LOC100280688, D-3-phosphoglycerate dehydrogenase in Zea mays

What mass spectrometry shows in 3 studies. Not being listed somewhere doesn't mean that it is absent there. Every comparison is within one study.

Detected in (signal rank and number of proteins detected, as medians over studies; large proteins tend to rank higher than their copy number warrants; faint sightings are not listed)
leaf; rank 240 of 1500 (1 study)
root; rank 230 of 1000 (3 studies, 130 to 240)

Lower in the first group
PEG osmotic stress vs control in tolerant line — leaves of popcorn maize seedlings of the osmotic-tolerant inbred line 1824-2 — 1.8-fold (n=3)
PEG osmotic stress vs control in sensitive line — leaves of popcorn maize seedlings of the osmotic-sensitive inbred line 1877-3 — 2.4-fold (n=3)